cu (Nocturnin) in Drosophila melanogaster

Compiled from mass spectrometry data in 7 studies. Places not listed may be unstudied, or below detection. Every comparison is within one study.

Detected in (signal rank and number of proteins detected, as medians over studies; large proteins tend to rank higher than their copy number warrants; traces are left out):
prepupa: #3300 of 6900 (1 study)
head: #3200 of 5800 (2 studies, 2900 to 3600)
larva: #3200 of 5100 (2 studies, 3100 to 3300)

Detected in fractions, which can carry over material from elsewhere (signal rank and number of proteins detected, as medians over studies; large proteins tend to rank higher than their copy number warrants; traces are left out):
S2 cells, lipid droplets: #460 of 4100 (1 study)

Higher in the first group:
whole third instar Drosophila melanogaster larvae; heterozygous atg2 mutation vs mtDNA mutator alone: 1.6-fold (n=4)

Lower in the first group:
dissected guts of adult male Drosophila melanogaster; P. entomophila infection (6 h) vs uninfected: 1.6-fold (n=5)
dissected guts of adult male Drosophila melanogaster; P. entomophila infection (16 h) vs uninfected: 2.4-fold (n=5)
dissected guts of adult female Drosophila melanogaster; P. entomophila infection (16 h) vs uninfected: 1.9-fold (n=5)
indirect flight muscles of adult Drosophila melanogaster; salm knockdown vs wild type: 2.6-fold (n=2)

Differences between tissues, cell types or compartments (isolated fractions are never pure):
Drosophila melanogaster; jump muscle vs flight muscle: 3-fold lower (n=2)